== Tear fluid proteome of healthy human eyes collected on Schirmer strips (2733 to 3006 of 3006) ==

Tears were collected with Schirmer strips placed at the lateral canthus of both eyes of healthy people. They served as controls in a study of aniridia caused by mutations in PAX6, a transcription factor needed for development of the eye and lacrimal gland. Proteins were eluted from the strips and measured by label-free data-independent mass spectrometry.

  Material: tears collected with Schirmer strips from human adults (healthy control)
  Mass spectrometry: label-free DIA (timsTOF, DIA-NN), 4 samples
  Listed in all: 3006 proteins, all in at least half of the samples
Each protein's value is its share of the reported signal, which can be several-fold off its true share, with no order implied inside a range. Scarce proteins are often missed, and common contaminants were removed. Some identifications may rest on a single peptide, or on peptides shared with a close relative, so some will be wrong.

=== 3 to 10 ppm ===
gene_name	name
AARSD1	Alanyl-tRNA editing protein Aarsd1
ABLIM1	Actin-binding LIM protein 1
ACAA1	3-ketoacyl-CoA thiolase, peroxisomal
ACADVL	Very long-chain specific acyl-CoA dehydrogenase, mitochondrial
ACE2	Angiotensin-converting enzyme 2
ACOT7	Cytosolic acyl coenzyme A thioester hydrolase
ADGRF1	Adhesion G-protein coupled receptor F1
ADPRH	ADP-ribosylhydrolase ARH1
AKR1B10	Aldo-keto reductase family 1 member B10
ALYREF	THO complex subunit 4
AMY2A	Pancreatic alpha-amylase
ANGPT1	Angiopoietin-1
ANGPTL7	Angiopoietin-related protein 7
ANK3	Ankyrin-3
AP1S2	AP-1 complex subunit sigma-2
APAF1	Apoptotic protease-activating factor 1
ARHGEF10L	Rho guanine nucleotide exchange factor 10-like protein
ARHGEF2	Rho guanine nucleotide exchange factor 2
ARHGEF7	Rho guanine nucleotide exchange factor 7
ASAP1	Arf-GAP with SH3 domain, ANK repeat and PH domain-containing protein 1
ASPH	Aspartyl/asparaginyl beta-hydroxylase
ASRGL1	Isoaspartyl peptidase/L-asparaginase
ATF6	Cyclic AMP-dependent transcription factor ATF-6 alpha
ATG4B	Cysteine protease ATG4B
ATXN10	Ataxin-10
BARGIN	Bargin
BASP1	Brain acid soluble protein 1
BICDL2	BICD family-like cargo adapter 2
BPIFA1	BPI fold-containing family A member 1
BUB3	Mitotic checkpoint protein BUB3
C4orf33	UPF0462 protein C4orf33
CALCOCO2	Calcium-binding and coiled-coil domain-containing protein 2
CASK	Peripheral plasma membrane protein CASK
CD177	CD177 antigen
CDA	Cytidine deaminase
CDC42BPG	Serine/threonine-protein kinase MRCK gamma
CEACAM8	Cell adhesion molecule CEACAM8
CHORDC1	Cysteine and histidine-rich domain-containing protein 1
CLCA4	Calcium-activated chloride channel regulator 4
CMAS	N-acylneuraminate cytidylyltransferase
CNOT1	CCR4-NOT transcription complex subunit 1
COMMD3	COMM domain-containing protein 3
COX5A	Cytochrome c oxidase subunit 5A, mitochondrial
CRLF3	Cytokine receptor-like factor 3
CROT	Peroxisomal carnitine O-octanoyltransferase
CTNNA2	Catenin alpha-2
CUL4B	Cullin-4B
CYRIA	CYFIP-related Rac1 interactor A
CZIB	CXXC motif containing zinc binding protein
DDRGK1	DDRGK domain-containing protein 1
DDX5	Probable ATP-dependent RNA helicase DDX5
DEK	Protein DEK
DENND4C	DENN domain-containing protein 4C
DIAPH2	Protein diaphanous homolog 2
DNER	Delta and Notch-like epidermal growth factor-related receptor
DUOX2	Dual oxidase 2
DUOXA1	Dual oxidase maturation factor 1
DYNC1LI1	Cytoplasmic dynein 1 light intermediate chain 1
ECHS1	Enoyl-CoA hydratase, mitochondrial
ECI1	Enoyl-CoA delta isomerase 1, mitochondrial
EEFSEC	Selenocysteine-specific elongation factor
EGFR	Epidermal growth factor receptor
EIF4EBP2	Eukaryotic translation initiation factor 4E-binding protein 2
ENDOD1	Endonuclease domain-containing 1 protein
EPB41L3	Band 4.1-like protein 3
EPN2	Epsin-2
EPS15	Epidermal growth factor receptor substrate 15
EPX	Eosinophil peroxidase
ERLIN1	Erlin-1
ETFB	Electron transfer flavoprotein subunit beta
EXOC7	Exocyst complex component 7
FAHD2A	Oxaloacetate tautomerase FAHD2A, mitochondrial
FCGR3A	Low affinity immunoglobulin gamma Fc region receptor III-A
FEN1	Flap endonuclease 1
FHL1	Four and a half LIM domains protein 1
FIS1	Mitochondrial fission 1 protein
FKBP15	FK506-binding protein 15
FLAD1	FAD synthase
FLOT2	Flotillin-2
FREM3	FRAS1-related extracellular matrix protein 3
GBP4	Guanylate-binding protein 4
GMIP	GEM-interacting protein
GMNN	Geminin
GMPR	GMP reductase 1
GRWD1	Glutamate-rich WD repeat-containing protein 1
GSTM3	Glutathione S-transferase Mu 3
H1-10	Histone H1.10
HADHB	Trifunctional enzyme subunit beta, mitochondrial
HERC6	Probable E3 ubiquitin-protein ligase HERC6
HGFAC	Hepatocyte growth factor activator serine protease
HNRNPUL2	Heterogeneous nuclear ribonucleoprotein U-like protein 2
HOOK3	Protein Hook homolog 3
IFI44L	Interferon-induced protein 44-like
IGHV1-69-2	Immunoglobulin heavy variable 1-69-2
IGLV3-12	Immunoglobulin lambda variable 3-12
IGLV5-52	Immunoglobulin lambda variable 5-52
IGSF10	Immunoglobulin superfamily member 10
IL16	Pro-interleukin-16
IL36G	Interleukin-36 gamma
IL37	Interleukin-37
IPO4	Importin-4
ITCH	E3 ubiquitin-protein ligase Itchy homolog
JPT1	Jupiter microtubule associated homolog 1
KCTD21	BTB/POZ domain-containing protein KCTD21
KIAA1586	E3 SUMO-protein ligase KIAA1586
KLC4	Kinesin light chain 4
KPNA4	Importin subunit alpha-3
KTN1	Kinectin
LAD1	Ladinin-1
LAMC1	Laminin subunit gamma-1
LMNB2	Lamin-B2
LSM4	U6 snRNA-associated Sm-like protein LSm4
LUC7L2	Putative RNA-binding protein Luc7-like 2
MAPK8	Mitogen-activated protein kinase 8
MDP1	Magnesium-dependent phosphatase 1
METAP2	Methionine aminopeptidase 2
MGMT	Methylated-DNA--protein-cysteine methyltransferase
MICAL1	[F-actin]-monooxygenase MICAL1
MMP3	Stromelysin-1
MPP7	MAGUK p55 subfamily member 7
MROH1	Maestro heat-like repeat-containing protein family member 1
MYO1E	Unconventional myosin-Ie
NAA25	N-alpha-acetyltransferase 25, NatB auxiliary subunit
NADK	NAD kinase
NDST1	Bifunctional heparan sulfate N-deacetylase/N-sulfotransferase 1
NEK7	Serine/threonine-protein kinase Nek7
NHLRC3	NHL repeat-containing protein 3
NTPCR	Cancer-related nucleoside-triphosphatase
NUDT4B	Diphosphoinositol polyphosphate phosphohydrolase NUDT4B
OPTN	Optineurin
OXR1	Oxidation resistance protein 1
PACS1	Phosphofurin acidic cluster sorting protein 1
PARP14	Protein mono-ADP-ribosyltransferase PARP14
PDPK1	3-phosphoinositide-dependent protein kinase 1
PITPNC1	Cytoplasmic phosphatidylinositol transfer protein 1
PKP1	Plakophilin-1
PLA2G15	Lysosomal phospholipase A and acyltransferase
PLCB1	1-phosphatidylinositol 4,5-bisphosphate phosphodiesterase beta-1
PLEKHA2	Pleckstrin homology domain-containing family A member 2
PPP2R5E	Serine/threonine-protein phosphatase 2A 56 kDa regulatory subunit epsilon isoform
PRB4	Basic salivary proline-rich protein 4
PRH1	Salivary acidic proline-rich phosphoprotein 1/2
PRUNE1	Exopolyphosphatase PRUNE1
PRXL2A	Peroxiredoxin-like 2A
PSMG1	Proteasome assembly chaperone 1
PTK2B	Protein-tyrosine kinase 2-beta
PTPRC	Receptor-type tyrosine-protein phosphatase C
QPRT	Nicotinate-nucleotide pyrophosphorylase [carboxylating]
RAB11FIP1	Rab11 family-interacting protein 1
RAB32	Ras-related protein Rab-32
RAB3GAP2	Rab3 GTPase-activating protein non-catalytic subunit
RABEP2	Rab GTPase-binding effector protein 2
RAE1	mRNA export factor RAE1
RALA	Ras-related protein Ral-A
RANBP3	Ran-binding protein 3
RBM39	RNA-binding protein 39
RCC1	Regulator of chromosome condensation
REPS1	RalBP1-associated Eps domain-containing protein 1
RETN	Resistin
RIDA	2-iminobutanoate/2-iminopropanoate deaminase
RP2	Protein XRP2
RPN1	Dolichyl-diphosphooligosaccharide--protein glycosyltransferase subunit 1
RPN2	Dolichyl-diphosphooligosaccharide--protein glycosyltransferase subunit 2
RTN4	Reticulon-4
RUFY1	RUN and FYVE domain-containing protein 1
SAMTOR	S-adenosylmethionine sensor upstream of mTORC1
SASH3	SAM and SH3 domain-containing protein 3
SCP2	Sterol carrier protein 2
SCRIB	Protein scribble homolog
SEMG2	Semenogelin-2
SEPTIN10	Septin-10
SF3A1	Splicing factor 3A subunit 1
SH3PXD2B	SH3 and PX domain-containing protein 2B
SLC26A4	Pendrin
SLURP2	Secreted Ly-6/uPAR domain-containing protein 2
SNRNP70	U1 small nuclear ribonucleoprotein 70 kDa
SNRPA1	U2 small nuclear ribonucleoprotein A'
SNX27	Sorting nexin-27
SNX4	Sorting nexin-4
SORL1	Sortilin-related receptor
SPAG1	Sperm-associated antigen 1
SPAG9	C-Jun-amino-terminal kinase-interacting protein 4
SRP68	Signal recognition particle subunit SRP68
SSBP1	Single-stranded DNA-binding protein, mitochondrial
STRN	Striatin
TBC1D23	TBC1 domain family member 23
TGOLN2	Trans-Golgi network integral membrane protein 2
TM9SF3	Transmembrane 9 superfamily member 3
TMED4	Transmembrane emp24 domain-containing protein 4
TMEM33	Transmembrane protein 33
TNFAIP8	Tumor necrosis factor alpha-induced protein 8
TNPO2	Transportin-2
TNPO3	Transportin-3
TOMM34	Mitochondrial import receptor subunit TOM34
TOR1AIP1	Torsin-1A-interacting protein 1
TRA2B	Transformer-2 protein homolog beta
TSPAN14	Tetraspanin-14
TUFT1	Tuftelin
TXNDC12	Thioredoxin domain-containing protein 12
TXNDC15	Thioredoxin domain-containing protein 15
TXNIP	Thioredoxin-interacting protein
UBL4A	Ubiquitin-like protein 4A
UBQLN2	Ubiquilin-2
UNC13D	Protein unc-13 homolog D
UQCRC1	Cytochrome b-c1 complex subunit 1, mitochondrial
URB1	Nucleolar pre-ribosomal-associated protein 1
USP8	Ubiquitin carboxyl-terminal hydrolase 8
VAC14	Protein VAC14 homolog
VASN	Vasorin
VDAC2	Non-selective voltage-gated ion channel VDAC2
VILL	Villin-like protein
VSIG2	V-set and immunoglobulin domain-containing protein 2
WASHC2A	WASH complex subunit 2A
WASHC5	WASH complex subunit 5
WDR11	WD repeat-containing protein 11
WDR37	WD repeat-containing protein 37
ZBTB8OS	Protein archease
ZNF669	Zinc finger protein 669
ZZEF1	Zinc finger ZZ-type and EF-hand domain-containing protein 1

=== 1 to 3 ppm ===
gene_name	description
AK3	GTP:AMP phosphotransferase AK3, mitochondrial
AKR1C3	Aldo-keto reductase family 1 member C3
ATP5F1D	ATP synthase F(1) complex subunit delta, mitochondrial
ATP5MG	ATP synthase F(0) complex subunit g, mitochondrial
ATP5PO	ATP synthase peripheral stalk subunit OSCP, mitochondrial
BAIAP2L1	BAR/IMD domain-containing adapter protein 2-like 1
BCL2L13	Bcl-2-like protein 13
CA4	Carbonic anhydrase 4
CBX1	Chromobox protein homolog 1
CYB5R4	Cytochrome b5 reductase 4
DEFA4	Defensin alpha 4
DNAJC5	DnaJ homolog subfamily C member 5
DYSF	Dysferlin
ELMO1	Engulfment and cell motility protein 1
ENTPD3	Ectonucleoside triphosphate diphosphohydrolase 3
FGR	Tyrosine-protein kinase Fgr
FN3K	Fructosamine-3-kinase
G3BP2	Ras GTPase-activating protein-binding protein 2
GDPGP1	GDP-D-glucose phosphorylase 1
HINT2	Adenosine 5'-monophosphoramidase HINT2
HMGCL	Hydroxymethylglutaryl-CoA lyase, mitochondrial
IQGAP2	Ras GTPase-activating-like protein IQGAP2
KCNAB2	Voltage-gated potassium channel subunit beta-2
LMCD1	LIM and cysteine-rich domains protein 1
MT1X	Metallothionein-1X
NCKAP1L	Nck-associated protein 1-like
NEDD4	E3 ubiquitin-protein ligase NEDD4
OLR1	Oxidized low-density lipoprotein receptor 1
PADI2	Protein-arginine deiminase type-2
PKN1	Serine/threonine-protein kinase N1
PLEK	Pleckstrin
PTX3	Pentraxin-related protein PTX3
RMDN1	Regulator of microtubule dynamics protein 1
SEC11A	Signal peptidase complex catalytic subunit SEC11A
SEPTIN6	Septin-6
SERPINA10	Protein Z-dependent protease inhibitor
SMIM22	Small integral membrane protein 22
SPARC	SPARC
SRP72	Signal recognition particle subunit SRP72
STMN2	Stathmin-2
SUCLG2	Succinate--CoA ligase [GDP-forming] subunit beta, mitochondrial
TBCC	Tubulin-specific chaperone C
TECR	Very-long-chain enoyl-CoA reductase
TMED2	Transmembrane emp24 domain-containing protein 2
TMPRSS11B	Transmembrane protease serine 11B
TOP2B	DNA topoisomerase 2-beta
TRAFD1	TRAF-type zinc finger domain-containing protein 1
UFL1	E3 UFM1-protein ligase 1
VDAC3	Non-selective voltage-gated ion channel VDAC3
VNN1	Pantetheinase
ZNG1B	Zinc-regulated GTPase metalloprotein activator 1B

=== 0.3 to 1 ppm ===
gene	protein
APOBR	Apolipoprotein B receptor
H1-2	Histone H1.2
MGST3	Glutathione S-transferase 3, mitochondrial
MYO18A	Unconventional myosin-XVIIIa